== Protein composition of nuclei purified from adult mouse brain (1 to 254 of 3051) ==

Nuclei were purified from frozen, powdered brains of 3-month-old C57BL/6 mice by homogenisation in sucrose buffer and sedimentation through a dense sucrose cushion. This nuclear preparation served as the starting material and reference for isolating pericentric heterochromatin, the densely packed, satellite-repeat chromatin that clusters into chromocenters in mouse nuclei.

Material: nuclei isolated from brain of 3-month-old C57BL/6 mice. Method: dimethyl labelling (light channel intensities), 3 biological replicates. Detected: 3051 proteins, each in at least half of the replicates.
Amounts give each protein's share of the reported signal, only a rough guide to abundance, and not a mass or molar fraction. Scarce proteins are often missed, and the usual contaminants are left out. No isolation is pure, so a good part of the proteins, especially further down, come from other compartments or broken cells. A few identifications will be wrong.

Hnrnpa2b1 (Heterogeneous nuclear ribonucleoproteins A2/B1): 4.3%, usual location: nucleus and nucleoplasm; Hnrnpa3 (Heterogeneous nuclear ribonucleoprotein A3): 1.9%, usual location: nucleus; Matr3 (Matrin-3): 1.9%, usual location: nucleus; Hnrnpk (Heterogeneous nuclear ribonucleoprotein K): 1.9%, usual location: cytoplasm and nucleus; Hnrnpm (Heterogeneous nuclear ribonucleoprotein M): 1.9%, usual location: nucleus; Hnrnpl (Heterogeneous nuclear ribonucleoprotein L): 1.8%; Lmna (Prelamin-A/C): 1.6%, usual location: nucleus and nucleoplasm; Lmnb1 (Lamin-B1): 1.5%, usual location: nucleus.
Hnrnpu (Heterogeneous nuclear ribonucleoprotein U): 1.4%, usual location: nucleus and chromosome; Hnrnpa1 (Heterogeneous nuclear ribonucleoprotein A1): 1.3%, usual location: nucleus and cytoplasm; H2bc18/H2bc4/H2bc9/… (Histone H2B type 2-B): 1.2%, usual location: nucleus and chromosome; Lmnb2 (Lamin-B2): 1.2%, usual location: nucleus; Hnrnpa0 (Heterogeneous nuclear ribonucleoprotein A0): 1.1%, usual location: nucleus; Hspa8 (Heat shock cognate 71 kDa protein): 1%, usual location: cytoplasm and melanosome; Sfpq (Splicing factor, proline- and glutamine-rich): 1%, usual location: nucleus and cytoplasm; Hnrnpd (Heterogeneous nuclear ribonucleoprotein D0): 0.99%, usual location: nucleus and cytoplasm.
Actg1 (Actin, cytoplasmic 2): 0.99%, usual location: cytoplasm and cytoskeleton; Npm1 (Nucleophosmin): 0.95%, usual location: nucleus and nucleolus; Myef2 (Myelin expression factor 2): 0.9%, usual location: nucleus; Hnrnpul2 (Heterogeneous nuclear ribonucleoprotein U-like protein 2): 0.89%, usual location: nucleus; H3-3a/H3-5 (Histone H3.3): 0.87%, usual location: nucleus and chromosome; Mbp (Myelin basic protein): 0.87%, usual location: myelin membrane and cytoplasm; H4c1 (Histone H4): 0.81%, usual location: nucleus and chromosome; Ddx5 (Probable ATP-dependent RNA helicase DDX5): 0.81%, usual location: nucleus and nucleolus.
Nono (Non-POU domain-containing octamer-binding protein): 0.8%, usual location: nucleus and nucleolus; Rbmxl1 (RNA binding motif protein, X-linked-like-1): 0.7%, usual location: nucleus; Hnrnpr (Heterogeneous nuclear ribonucleoprotein Q): 0.68%; Elavl1 (ELAV-like protein 1): 0.66%, usual location: cytoplasm and nucleus; Srsf1 (Serine/arginine-rich splicing factor 1): 0.64%, usual location: cytoplasm and nucleus; Tpr (Nucleoprotein TPR): 0.63%, usual location: nucleus and nuclear pore complex; Tardbp (TAR DNA-binding protein 43): 0.6%, usual location: nucleus and cytoplasm; Snrnp200 (U5 small nuclear ribonucleoprotein 200 kDa helicase): 0.56%, usual location: nucleus.
Ilf3 (Interleukin enhancer-binding factor 3): 0.53%, usual location: nucleus and nucleolus; Atp5f1a (ATP synthase F(1) complex subunit alpha, mitochondrial): 0.52%, usual location: mitochondrion and cell membrane; Tubb4a (Tubulin beta-4A chain): 0.52%, usual location: cytoplasm and cytoskeleton; Hnrnph2 (Heterogeneous nuclear ribonucleoprotein H2): 0.49%, usual location: nucleus and nucleoplasm; Tuba4a (Tubulin alpha-4A chain): 0.48%, usual location: cytoplasm and cytoskeleton; Eftud2 (116 kDa U5 small nuclear ribonucleoprotein component): 0.47%, usual location: nucleus; Atp5f1b (ATP synthase F(1) complex catalytic subunit beta, mitochondrial): 0.47%, usual location: mitochondrion; Elavl4 (ELAV-like protein 4): 0.46%, usual location: cytoplasm and perikaryon.
Prpf8 (Pre-mRNA-processing-splicing factor 8): 0.46%, usual location: nucleus; Snrnp70 (U1 small nuclear ribonucleoprotein 70 kDa): 0.44%, usual location: nucleus and nucleoplasm; Rps27a (Ubiquitin-ribosomal protein eS31 fusion protein): 0.44%, usual location: cytoplasm and nucleus; Ilf2 (Interleukin enhancer-binding factor 2): 0.43%, usual location: nucleus and nucleolus; Pspc1 (Paraspeckle component 1): 0.41%, usual location: nucleus and nucleolus; Erh (Enhancer of rudimentary homolog): 0.4%, usual location: nucleus; Srsf7 (Serine/arginine-rich splicing factor 7): 0.4%, usual location: nucleus and cytoplasm; Eef1a2 (Elongation factor 1-alpha 2): 0.38%, usual location: endoplasmic reticulum.
Prpf19 (Pre-mRNA-processing factor 19): 0.38%, usual location: nucleus and nucleoplasm; Hspa5 (Endoplasmic reticulum chaperone BiP): 0.37%, usual location: endoplasmic reticulum and melanosome; Ncl (Nucleolin): 0.36%, usual location: nucleus and nucleolus; Srsf3 (Serine/arginine-rich splicing factor 3): 0.35%, usual location: nucleus and cytoplasm; Sf3b3 (Splicing factor 3B subunit 3): 0.35%, usual location: nucleus; Rbm14 (RNA-binding protein 14): 0.35%, usual location: nucleus and nucleolus; Ptbp2 (Polypyrimidine tract-binding protein 2): 0.34%, usual location: nucleus; Ywhaz (14-3-3 protein zeta/delta): 0.34%, usual location: cytoplasm and melanosome.
Ssb (Lupus La protein homolog): 0.34%, usual location: nucleus; Srsf2 (Serine/arginine-rich splicing factor 2): 0.33%, usual location: nucleus and nucleoplasm; Sf3b2 (Splicing factor 3B subunit 2): 0.33%, usual location: nucleus; Srsf4 (Serine/arginine-rich splicing factor 4): 0.33%, usual location: nucleus; Srrm2 (Serine/arginine repetitive matrix protein 2): 0.32%, usual location: nucleus; Mdh2 (Malate dehydrogenase, mitochondrial): 0.31%, usual location: mitochondrion; H2ax (Histone H2AX): 0.31%, usual location: nucleus and chromosome; Sf3b1 (Splicing factor 3B subunit 1): 0.31%, usual location: nucleus.
Eif4a3 (Eukaryotic initiation factor 4A-III): 0.31%, usual location: nucleus and cytoplasm; Trim28 (Transcription intermediary factor 1-beta): 0.3%, usual location: nucleus; Glud1 (Glutamate dehydrogenase 1, mitochondrial): 0.3%, usual location: mitochondrion and endoplasmic reticulum; Ddx39b (Spliceosome RNA helicase Ddx39b): 0.29%, usual location: nucleus and cytoplasm; Calm3/Calm2/Calm1 (Calmodulin-3): 0.29%, usual location: cytoplasm and cytoskeleton; Hnrnpab (Heterogeneous nuclear ribonucleoprotein A/B): 0.29%, usual location: nucleus and cytoplasm; Thrap3 (Thyroid hormone receptor-associated protein 3): 0.29%, usual location: nucleus and nucleoplasm; Khdrbs1 (KH domain-containing, RNA-binding, signal transduction-associated protein 1): 0.29%, usual location: nucleus and cytoplasm.
Raly (RNA-binding protein Raly): 0.29%, usual location: nucleus; Fus (RNA-binding protein FUS): 0.28%, usual location: nucleus; Celf2 (CUGBP Elav-like family member 2): 0.28%, usual location: nucleus and cytoplasm; Hnrnpdl (Heterogeneous nuclear ribonucleoprotein D-like): 0.28%; Sf3a1 (Splicing factor 3A subunit 1): 0.28%, usual location: nucleus; Snrpd2 (Small nuclear ribonucleoprotein Sm D2): 0.28%, usual location: cytoplasm and cytosol; Aco2 (Aconitate hydratase, mitochondrial): 0.27%, usual location: mitochondrion; Kpnb1 (Importin subunit beta-1): 0.27%, usual location: cytoplasm and nucleus.
Ddx17 (Probable ATP-dependent RNA helicase DDX17): 0.27%, usual location: nucleus and nucleolus; Snrpg (Small nuclear ribonucleoprotein G): 0.27%, usual location: cytoplasm and cytosol; Camk2a (Calcium/calmodulin-dependent protein kinase type II subunit alpha): 0.27%, usual location: cytoplasm and synapse; Zfr (Zinc finger RNA-binding protein): 0.25%, usual location: nucleus and cytoplasm; Tra2b (Transformer-2 protein homolog beta): 0.25%, usual location: nucleus; Snrpn/Snrpb (Small nuclear ribonucleoprotein-associated protein N): 0.24%, usual location: nucleus; Srrt (Serrate RNA effector molecule homolog): 0.22%, usual location: nucleus and nucleoplasm; Bclaf1 (Bcl-2-associated transcription factor 1): 0.22%, usual location: cytoplasm and nucleus.
Ckmt1 (Creatine kinase U-type, mitochondrial): 0.22%, usual location: mitochondrion; Ywhag (14-3-3 protein gamma): 0.22%, usual location: cytoplasm and cytosol; Tuba1a/Tuba3a (Tubulin alpha-1A chain): 0.22%, usual location: cytoplasm and cytoskeleton; Dynll2 (Dynein light chain 2, cytoplasmic): 0.21%, usual location: cytoplasm and cytoskeleton; Safb (Scaffold attachment factor B1): 0.21%, usual location: nucleus; Rbbp4 (Histone-binding protein RBBP4): 0.2%, usual location: nucleus and chromosome; Pnn (Pinin): 0.2%, usual location: nucleus and cell junction; Son (Protein SON): 0.2%, usual location: nucleus.
Hbb-b1 (Hemoglobin subunit beta-1): 0.2%; Gm6793 (Heterogeneous nuclear ribonucleoprotein A3): 0.19%; Rbfox2 (RNA binding protein fox-1 homolog 2): 0.19%, usual location: nucleus and cytoplasm; Rplp2 (Large ribosomal subunit protein P2): 0.19%; Hnrnph3 (Heterogeneous nuclear ribonucleoprotein H3): 0.19%; Smarcc2 (SWI/SNF complex subunit SMARCC2): 0.19%, usual location: nucleus; Puf60 (Poly(U)-binding-splicing factor PUF60): 0.19%, usual location: nucleus; Ywhae (14-3-3 protein epsilon): 0.19%, usual location: nucleus and cytoplasm.
Sptan1 (Spectrin alpha chain, non-erythrocytic 1): 0.18%, usual location: cytoplasm and cytoskeleton; Srsf5 (Serine/arginine-rich splicing factor 5): 0.18%, usual location: nucleus; Got2 (Aspartate aminotransferase, mitochondrial): 0.18%, usual location: mitochondrion and cell membrane; Ranbp2 (E3 SUMO-protein ligase RanBP2): 0.18%, usual location: nucleus and nuclear pore complex; Pura (Transcriptional activator protein Pur-alpha): 0.18%, usual location: nucleus; Mocs3 (Adenylyltransferase and sulfurtransferase MOCS3): 0.17%, usual location: cytoplasm and cytosol; Sugp2 (SURP and G-patch domain-containing protein 2): 0.17%, usual location: nucleus; Atp1a3 (Sodium/potassium-transporting ATPase subunit alpha-3): 0.17%, usual location: cell membrane.
Hdac2 (Histone deacetylase 2): 0.17%, usual location: nucleus and cytoplasm; Elavl3 (ELAV-like protein 3): 0.17%; Ddx46 (Probable ATP-dependent RNA helicase DDX46): 0.17%, usual location: nucleus and cajal body; Smc3 (Structural maintenance of chromosomes protein 3): 0.17%, usual location: nucleus and chromosome; Nsf (Vesicle-fusing ATPase): 0.17%, usual location: cytoplasm; Celf1 (CUGBP Elav-like family member 1): 0.16%, usual location: nucleus and cytoplasm; Rps3a (Small ribosomal subunit protein eS1): 0.16%, usual location: cytoplasm and nucleus; Pabpc1 (Polyadenylate-binding protein 1): 0.16%, usual location: cytoplasm and stress granule.
Ccar1 (Cell division cycle and apoptosis regulator protein 1): 0.16%, usual location: cytoplasm and perinuclear region; Hnrnph1 (Heterogeneous nuclear ribonucleoprotein H): 0.16%, usual location: nucleus and nucleoplasm; Hsp90b1 (Endoplasmin): 0.16%, usual location: endoplasmic reticulum and sarcoplasmic reticulum lumen; Ckb (Creatine kinase B-type): 0.16%, usual location: cytoplasm and cytosol; Rnps1 (RNA-binding protein with serine-rich domain 1): 0.15%, usual location: nucleus and cytoplasm; Hnrnpf (Heterogeneous nuclear ribonucleoprotein F): 0.15%, usual location: nucleus and nucleoplasm; Snrnp40 (U5 small nuclear ribonucleoprotein 40 kDa protein): 0.15%, usual location: nucleus; Khdrbs3 (KH domain-containing, RNA-binding, signal transduction-associated protein 3): 0.15%, usual location: nucleus.
Tnr (Tenascin-R): 0.15%, usual location: secreted and extracellular space; Tubb4b (Tubulin beta-4B chain): 0.15%, usual location: cytoplasm and cytoskeleton; Smc1a (Structural maintenance of chromosomes protein 1A): 0.15%, usual location: nucleus and chromosome; Camk2b (Calcium/calmodulin-dependent protein kinase type II subunit beta): 0.14%, usual location: cytoplasm and cytoskeleton; Rpl3 (Large ribosomal subunit protein uL3): 0.14%, usual location: nucleus and nucleolus; Eef1g (Elongation factor 1-gamma): 0.13%; Sf3a3 (Splicing factor 3A subunit 3): 0.13%, usual location: nucleus; Numa1 (Nuclear mitotic apparatus protein 1): 0.13%, usual location: nucleus and nucleoplasm.
Rps3 (Small ribosomal subunit protein uS3): 0.13%, usual location: cytoplasm and nucleus; Hba (Hemoglobin subunit alpha): 0.13%; Hspd1 (60 kDa heat shock protein, mitochondrial): 0.13%, usual location: mitochondrion; Snrpd3 (Small nuclear ribonucleoprotein Sm D3): 0.13%, usual location: cytoplasm and cytosol; Ccar2 (Cell cycle and apoptosis regulator protein 2): 0.13%, usual location: nucleus and cytoplasm; Syncrip (Heterogeneous nuclear ribonucleoprotein Q): 0.13%, usual location: nucleus and nucleoplasm; Rack1 (Small ribosomal subunit protein RACK1): 0.13%, usual location: cell membrane and cytoplasm; Rplp0 (Large ribosomal subunit protein uL10): 0.13%, usual location: nucleus and cytoplasm.
Strbp (Spermatid perinuclear RNA-binding protein): 0.13%, usual location: cytoplasm and cytoskeleton; Rpsa (Small ribosomal subunit protein uS2): 0.12%, usual location: cell membrane and cytoplasm; Ylpm1 (YLP motif-containing protein 1): 0.12%, usual location: nucleus; Ran (GTP-binding nuclear protein Ran): 0.12%, usual location: nucleus and cytoplasm; Rbm25 (RNA-binding protein 25): 0.12%, usual location: nucleus and cytoplasm; Srsf10 (Serine/arginine-rich splicing factor 10): 0.12%, usual location: nucleus; Calr (Calreticulin): 0.12%, usual location: endoplasmic reticulum and cytoplasm; Gapdh (Glyceraldehyde-3-phosphate dehydrogenase): 0.12%, usual location: cytoplasm and cytosol.
Rps4x (Small ribosomal subunit protein eS4): 0.12%, usual location: cytoplasm and nucleus; Polr2a (DNA-directed RNA polymerase II subunit RPB1): 0.12%, usual location: nucleus and cytoplasm; Nefm (Neurofilament medium polypeptide): 0.12%, usual location: cytoplasm and cytoskeleton; Rpl6 (Large ribosomal subunit protein eL6): 0.12%, usual location: cytoplasm and cytosol; Tubb5 (Tubulin beta-5 chain): 0.12%, usual location: cytoplasm and cytoskeleton; Actl6b (Actin-like protein 6B): 0.12%, usual location: nucleus; Erlin2 (Erlin-2): 0.12%, usual location: endoplasmic reticulum; Pdia3 (Protein disulfide-isomerase A3): 0.12%, usual location: endoplasmic reticulum and melanosome.
Banf1 (Barrier-to-autointegration factor): 0.12%, usual location: nucleus and chromosome; Ncoa5 (Nuclear receptor coactivator 5): 0.12%, usual location: nucleus; Snrpd1 (Small nuclear ribonucleoprotein Sm D1): 0.11%, usual location: cytoplasm and cytosol; Rps7 (Small ribosomal subunit protein eS7): 0.11%, usual location: cytoplasm and cytoskeleton; Znf326 (DBIRD complex subunit ZNF326): 0.11%, usual location: nucleus; Rangap1 (Ran GTPase-activating protein 1): 0.11%, usual location: cytoplasm and nucleus; Nova1 (RNA-binding protein Nova-1): 0.11%, usual location: nucleus; Dpysl2 (Dihydropyrimidinase-related protein 2): 0.11%, usual location: cytoplasm and cytosol.
Srsf6 (Serine/arginine-rich splicing factor 6): 0.11%, usual location: nucleus; Cbx3 (Chromobox protein homolog 3): 0.11%, usual location: nucleus; Ddx3x (ATP-dependent RNA helicase DDX3X): 0.11%, usual location: cell membrane and nucleus; Slc25a4 (ADP/ATP translocase 1): 0.11%, usual location: mitochondrion and membrane; Rps19 (Small ribosomal subunit protein eS19): 0.11%, usual location: cytoplasm and nucleus; Pcbp1 (Poly(rC)-binding protein 1): 0.11%, usual location: nucleus and cytoplasm; Prpf40a (Pre-mRNA-processing factor 40 homolog A): 0.11%, usual location: nucleus; Rps11 (Small ribosomal subunit protein uS17): 0.11%, usual location: cytoplasm and nucleus.
Cbx5 (Chromobox protein homolog 5): 0.11%, usual location: nucleus and chromosome; Ralyl (RNA-binding Raly-like protein): 0.11%; U2af2 (Splicing factor U2AF 65 kDa subunit): 0.1%, usual location: nucleus; Sf3a2 (Splicing factor 3A subunit 2): 0.1%, usual location: nucleus; Rpl5 (Large ribosomal subunit protein uL18): 0.1%, usual location: cytoplasm and nucleus; Cstf2 (Cleavage stimulation factor subunit 2): 0.1%, usual location: nucleus; Cltc (Clathrin heavy chain 1): 0.1%, usual location: cytoplasmic vesicle membrane and membrane; Lmf1 (Lipase maturation factor 1): 0.1%, detected in 2 of 3, usual location: endoplasmic reticulum.
Rps18 (Small ribosomal subunit protein uS13): 0.1%, usual location: cytoplasm; Dhx15 (ATP-dependent RNA helicase DHX15): 0.1%, usual location: nucleus and nucleolus; Nup98 (Nuclear pore complex protein Nup98-Nup96): 0.099%, usual location: nucleus and nuclear pore complex; Nup155 (Nuclear pore complex protein Nup155): 0.098%, usual location: nucleus and nuclear pore complex; Rpl7a (Large ribosomal subunit protein eL8): 0.098%, usual location: cytoplasm; Rbm39 (RNA-binding protein 39): 0.096%, usual location: nucleus; Rps9 (Small ribosomal subunit protein uS4): 0.096%, usual location: cytoplasm and nucleus; Cherp (Calcium homeostasis endoplasmic reticulum protein): 0.094%, usual location: cytoplasm and perinuclear region.
Rbm3 (RNA-binding protein 3): 0.094%, usual location: nucleus and cytoplasm; Luc7l2 (Putative RNA-binding protein Luc7-like 2): 0.094%, usual location: nucleus and nucleoplasm; Snrpa (U1 small nuclear ribonucleoprotein A): 0.094%, usual location: nucleus; Smu1 (WD40 repeat-containing protein SMU1): 0.092%, usual location: cytoplasm and nucleus; H2az2/H2az1 (Histone H2A.V): 0.092%, usual location: nucleus and chromosome; Syn1 (Synapsin-1): 0.092%, usual location: synapse and Golgi; Rps8 (Small ribosomal subunit protein eS8): 0.092%, usual location: cytoplasm and membrane; Tubb2a (Tubulin beta-2A chain): 0.091%, usual location: cytoplasm and cytoskeleton.
Rpl10/Rpl10l (Large ribosomal subunit protein uL16): 0.09%, usual location: cytoplasm; Tra2a (Transformer-2 protein homolog alpha): 0.09%, usual location: nucleus; Hsp90ab1 (Heat shock protein HSP 90-beta): 0.09%, usual location: cytoplasm and melanosome; Cs (Citrate synthase, mitochondrial): 0.089%, usual location: mitochondrion; G3bp2 (Ras GTPase-activating protein-binding protein 2): 0.088%, usual location: cytoplasm and stress granule; Rps16 (Small ribosomal subunit protein uS9): 0.088%, usual location: cytoplasm and nucleus; Macroh2a1 (Core histone macro-H2A.1): 0.087%, usual location: nucleus and chromosome; Vsnl1 (Visinin-like protein 1): 0.087%.
Psip1 (PC4 and SFRS1-interacting protein): 0.086%, usual location: nucleus; Rpl8 (Large ribosomal subunit protein uL2): 0.086%, usual location: cytoplasm; Snrpa1 (U2 small nuclear ribonucleoprotein A'): 0.086%, usual location: nucleus; Rbm17 (Splicing factor 45): 0.086%, usual location: nucleus; Nefl (Neurofilament light polypeptide): 0.084%, usual location: cell projection and axon; Rps2 (Small ribosomal subunit protein uS5): 0.083%, usual location: cytoplasm and nucleus; Idh3a (Isocitrate dehydrogenase [NAD] subunit alpha, mitochondrial): 0.083%, usual location: mitochondrion; Eef1a1 (Elongation factor 1-alpha 1): 0.083%, usual location: cytoplasm and nucleus.
Nup133 (Nuclear pore complex protein Nup133): 0.083%, usual location: nucleus and nuclear pore complex; Rpl19 (Large ribosomal subunit protein eL19): 0.083%, usual location: cytoplasm; Cdc5l (Cell division cycle 5-like protein): 0.083%, usual location: nucleus and cytoplasm; Cox5a (Cytochrome c oxidase subunit 5A, mitochondrial): 0.081%, usual location: mitochondrion; Rpl23a (Large ribosomal subunit protein uL23): 0.081%, usual location: cytoplasm and nucleus; Rpl4 (Large ribosomal subunit protein uL4): 0.081%, usual location: cytoplasm; Eno1 (Alpha-enolase): 0.08%, usual location: cytoplasm and cell membrane; Wdr82 (WD repeat-containing protein 82): 0.079%, usual location: nucleus and chromosome.
Nup93 (Nuclear pore complex protein Nup93): 0.079%, usual location: nucleus and nuclear pore complex; Magoh (Protein mago nashi homolog): 0.079%, usual location: nucleus and cytoplasm; Rpl7 (Large ribosomal subunit protein uL30): 0.079%, usual location: cytoplasm; Rpl28 (Large ribosomal subunit protein eL28): 0.077%, usual location: cytoplasm; U2af1 (Splicing factor U2AF 35 kDa subunit): 0.077%, usual location: nucleus; Bcas2 (Pre-mRNA-splicing factor SPF27): 0.077%, usual location: nucleus and nucleolus; Cycs (Cytochrome c, somatic): 0.077%, usual location: mitochondrion; Rpl15 (Large ribosomal subunit protein eL15): 0.076%, usual location: cytoplasm.
Mad1l1 (Mitotic spindle assembly checkpoint protein MAD1): 0.075%, usual location: nucleus and chromosome; Rpl18 (Large ribosomal subunit protein eL18): 0.075%, usual location: cytoplasm and cytosol; Snu13 (NHP2-like protein 1): 0.075%, usual location: nucleus and nucleolus; Nudt21 (Cleavage and polyadenylation specificity factor subunit 5): 0.074%, usual location: nucleus and cytoplasm; Cbx1 (Chromobox protein homolog 1): 0.073%, usual location: nucleus; Hnrnpul1 (Heterogeneous nuclear ribonucleoprotein U-like protein 1): 0.073%, usual location: nucleus; Ap2b1 (AP-2 complex subunit beta): 0.073%, usual location: cell membrane and membrane; Ptprz1 (Receptor-type tyrosine-protein phosphatase zeta): 0.073%, usual location: cell membrane and secreted.
U2surp (U2 snRNP-associated SURP motif-containing protein): 0.073%, usual location: nucleus; Rpl13a (Large ribosomal subunit protein uL13): 0.072%, usual location: cytoplasm; Sap18 (Histone deacetylase complex subunit SAP18): 0.072%, usual location: nucleus and cytoplasm; Set (Protein SET): 0.072%, usual location: cytoplasm and cytosol; Ddx23 (Probable ATP-dependent RNA helicase DDX23): 0.072%; Rpl13 (Large ribosomal subunit protein eL13): 0.072%, usual location: cytoplasm; Nova2 (RNA-binding protein Nova-2): 0.07%, usual location: nucleus; Rpl18a (Large ribosomal subunit protein eL20): 0.069%, usual location: cytoplasm.
Htatsf1 (17S U2 SnRNP complex component HTATSF1): 0.069%, usual location: nucleus and chromosome; Hcfc1 (Host cell factor 1): 0.069%, usual location: nucleus and cytoplasm; Prp4k (Serine/threonine-protein kinase PRP4 homolog): 0.069%, usual location: nucleus and chromosome; Ptbp1 (Polypyrimidine tract-binding protein 1): 0.069%, usual location: nucleus; Snrpb2 (U2 small nuclear ribonucleoprotein B''): 0.069%, usual location: nucleus; Prpf4 (U4/U6 small nuclear ribonucleoprotein Prp4): 0.069%, usual location: nucleus.

Heterogeneous nuclear ribonucleoproteins, matrin-3 and the nuclear lamins dominate, alongside core histones, which fits a nuclear preparation rich in RNA-processing machinery. Myelin basic protein and mitochondrial ATP synthase subunits rank fairly high, so myelin and mitochondrial material carried over from the brain homogenate.